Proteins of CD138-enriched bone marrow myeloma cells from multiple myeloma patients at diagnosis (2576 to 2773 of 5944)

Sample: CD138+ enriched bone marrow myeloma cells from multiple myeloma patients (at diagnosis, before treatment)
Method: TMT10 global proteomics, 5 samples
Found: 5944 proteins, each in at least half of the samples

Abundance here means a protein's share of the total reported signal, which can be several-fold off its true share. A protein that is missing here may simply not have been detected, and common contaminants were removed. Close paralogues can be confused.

| Gene name | Abundance (ppm) |
| --- | --- |
| TRIP4 | 90 |
| PPT1 | 90 |
| CTCF/CTCFL | 90 |
| NUP85 | 90 |
| RNASEL | 90 |
| CDC16 | 90 |
| PGP | 90 |
| CLEC16A | 90 |
| EPB41L1 | 90 |
| ABHD14B | 90 |
| GNA13 | 90 |
| PTPMT1 | 89 |
| NTPCR | 89 |
| PGRMC1 | 89 |
| WDR37 | 89 |
| RSBN1L | 89 |
| DNTTIP2 | 89 |
| SRSF10/SRSF12 | 89 |
| MEF2C | 89 |
| TMEM19 | 89 |
| WDR36 | 89 |
| IKBKB | 89 |
| PLEKHA2 | 89 |
| TBK1 | 89 |
| EVL | 89 |
| COA7 | 89 |
| SAMSN1 | 89 |
| CSTF1 | 89 |
| ACOX1 | 89 |
| NSD2 | 89 |
| MRPL10 | 89 |
| RIC8A | 89 |
| CSTF3 | 89 |
| CTSC | 89 |
| ANKZF1 | 89 |
| GNL1 | 88 |
| OSTF1 | 88 |
| USP47 | 88 |
| JPT2 | 88 |
| FABP3 | 88 |
| CELF1 | 88 |
| TJP1 | 88 |
| MRPL24 | 88 |
| DRG2 | 88 |
| INF2 | 88 |
| MAIP1 | 88 |
| LANCL1 | 88 |
| IKZF3 | 88 |
| MRPL30 | 88 |
| CLPX | 88 |
| DHTKD1 | 88 |
| THOC6 | 88 |
| NHP2 | 88 |
| PDE4DIP | 88 |
| DDT/DDTL | 88 |
| COA6 | 88 |
| S100A11 | 88 |
| ATL2 | 87 |
| BOLA3 | 87 |
| M6PR | 87 |
| EGLN1 | 87 |
| GLCCI1/FAM117B | 87 |
| MRI1 | 87 |
| PAFAH1B2 | 87 |
| SYTL1 | 87 |
| SBF1 | 87 |
| VBP1 | 87 |
| FMR1 | 87 |
| PSME3 | 87 |
| MOB2 | 87 |
| NDUFA6 | 87 |
| NR3C1 | 87 |
| ZFPL1 | 87 |
| TOR4A | 87 |
| C1orf167 | 87 |
| KANK2 | 87 |
| SAP130 | 86 |
| RBM8A | 86 |
| SDC1 | 86 |
| MLEC | 86 |
| S100A10 | 86 |
| ELOA | 86 |
| HPX | 86 |
| BAX | 86 |
| KMT2A | 86 |
| ELF1 | 86 |
| WDR74 | 86 |
| GMPR | 86 |
| SF3A2 | 86 |
| SNAP29 | 86 |
| BAZ1A | 86 |
| TPMT | 86 |
| RBCK1 | 86 |
| CHD2 | 86 |
| CLC/LGALS16 | 86 |
| DHX36 | 85 |
| SF3B5 | 85 |
| ZNF622 | 85 |
| ISG20 | 85 |
| RPS27/RPS27L | 85 |
| LPCAT2 | 85 |
| MSRA | 85 |
| EPN1/EPN3 | 85 |
| KDM5A | 85 |
| WDR70 | 85 |
| GOPC | 85 |
| HLA-B | 85 |
| NUP188 | 85 |
| ALG1/ALG1L2 | 85 |
| CLNS1A | 85 |
| DNAJA1 | 85 |
| COG2/SARM1 | 85 |
| HACD3 | 85 |
| GSDMD | 85 |
| WTAP | 85 |
| DAD1 | 84 |
| RABL3 | 84 |
| DYNLRB1/DYNLRB2 | 84 |
| SELP | 84 |
| CDK1 | 84 |
| ZW10 | 84 |
| DENND4A | 84 |
| COPS7B | 84 |
| OCRL | 84 |
| RBM34 | 84 |
| ZNF143/ZNF76 | 84 |
| GCC1 | 84 |
| NUFIP2 | 84 |
| COX7A2 | 84 |
| MRPS12 | 84 |
| COX19 | 84 |
| ACOT7/ACOT7L | 84 |
| MT-CO2 | 84 |
| FABP4 | 84 |
| TGM2/TGM4 | 83 |
| POGLUT3 | 83 |
| TMED4 | 83 |
| FNBP1 | 83 |
| APIP | 83 |
| CDK2/CDK3 | 83 |
| SNRPG/SNRPGP15 | 83 |
| ZC3H13 | 83 |
| CD46 | 83 |
| BTF3L4 | 83 |
| AAK1 | 83 |
| PHKB | 83 |
| RNASET2 | 83 |
| NFKB2 | 83 |
| INTS14 | 83 |
| HDDC3 | 83 |
| FAF2 | 83 |
| FAM50A/FAM50B | 83 |
| POLR1E | 83 |
| ARF5 | 83 |
| MTO1 | 83 |
| KANK1 | 82 |
| APOC3 | 82 |
| PSMB5 | 82 |
| HEXIM1 | 82 |
| ISCU | 82 |
| VPS26C | 82 |
| CXorf38 | 82 |
| DENND10/DENND10P1 | 82 |
| MRPS28 | 82 |
| WIPI1 | 82 |
| EP400 | 82 |
| BCAS2 | 82 |
| KPNA2 | 82 |
| PUM3 | 82 |
| ARMT1 | 82 |
| ZGPAT | 82 |
| MRPS18A | 82 |
| NAPRT | 82 |
| PSME3IP1 | 82 |
| DCAF13 | 82 |
| USP19 | 82 |
| CLYBL | 81 |
| SAMD9L | 81 |
| ISY1 | 81 |
| OXA1L | 81 |
| TOLLIP | 81 |
| PELP1 | 81 |
| NCAM1 | 81 |
| HDHD3 | 81 |
| MALT1 | 81 |
| ZPR1 | 81 |
| RAB27B | 81 |
| CTNND1 | 81 |
| UPF3B | 81 |
| SETD2 | 81 |
| TMEM87A | 81 |
| GALNS | 81 |
| GNAI2/GNAT1/GNAO1/… | 81 |
| RAB3B | 81 |
| ABCB10 | 81 |
| CBS | 81 |
| HACL1 | 81 |
| GCA | 80 |